## Left ventricle proteome of old female mice after ten weeks of a five-drug regimen

Aged female C57BL/6JArc mice, treated from about 23 months of age, received oral therapeutic doses of five drugs for about ten weeks and were compared with untreated females of the same age. The drugs were oxybutynin (antimuscarinic), oxycodone (opioid), citalopram (serotonin reuptake inhibitor), simvastatin (statin) and metoprolol (beta-1 blocker), a combination chosen for its high burden of anticholinergic and sedative drugs. Whole left ventricles were analysed by label-free mass spectrometry.

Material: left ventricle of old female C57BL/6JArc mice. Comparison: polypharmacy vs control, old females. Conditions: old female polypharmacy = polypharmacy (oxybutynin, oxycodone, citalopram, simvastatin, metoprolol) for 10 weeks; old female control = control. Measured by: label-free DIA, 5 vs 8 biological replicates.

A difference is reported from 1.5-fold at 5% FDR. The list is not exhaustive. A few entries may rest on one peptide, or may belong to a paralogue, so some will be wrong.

Of 5639 proteins tested, 5 were higher and 10 lower in “old female polypharmacy” than in “old female control”.

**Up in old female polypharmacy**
{"symbol": "Gnb3", "description": "Guanine nucleotide-binding protein G(I)/G(S)/G(T) subunit beta-3", "factor": "2.3-fold"}
{"symbol": "Myl6b", "description": "Myosin light chain 6B", "factor": "2.1-fold"}
{"symbol": "Ddo", "description": "D-aspartate oxidase", "factor": "1.7-fold"}
{"symbol": "Abat", "description": "4-aminobutyrate aminotransferase, mitochondrial", "factor": "1.7-fold"}
{"symbol": "Tecpr1", "description": "Tectonin beta-propeller repeat-containing protein 1", "factor": "1.6-fold"}

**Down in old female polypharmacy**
{"gene": "Phka1", "description": "Phosphorylase b kinase regulatory subunit alpha, skeletal muscle isoform", "factor": "1.9-fold"}
{"gene": "Sec31b", "description": "Protein transport protein Sec31B", "factor": "1.8-fold"}
{"gene": "Aldh1b1", "description": "Aldehyde dehydrogenase X, mitochondrial", "factor": "1.8-fold"}
{"gene": "Nudt4", "description": "Diphosphoinositol polyphosphate phosphohydrolase 2", "factor": "1.8-fold"}
{"gene": "Pdlim4", "description": "PDZ and LIM domain protein 4", "factor": "1.6-fold"}
{"gene": "Hibadh", "description": "3-hydroxyisobutyrate dehydrogenase, mitochondrial", "factor": "1.6-fold"}
{"gene": "Dsg2", "description": "Desmoglein-2", "factor": "1.6-fold"}
{"gene": "Pgam5", "description": "Serine/threonine-protein phosphatase PGAM5, mitochondrial", "factor": "1.6-fold"}
{"gene": "Dsc2", "description": "Desmocollin-2", "factor": "1.5-fold"}
{"gene": "Phkb", "description": "Phosphorylase b kinase regulatory subunit beta", "factor": "1.5-fold"}

Phosphorylase kinase subunits Phka1 and Phkb, which control glycogen breakdown, are lower under treatment, and so are the desmosomal proteins Dsg2 and Dsc2. The G-protein beta subunit Gnb3 and D-aspartate oxidase are higher. Effects of the individual drugs cannot be separated in this design.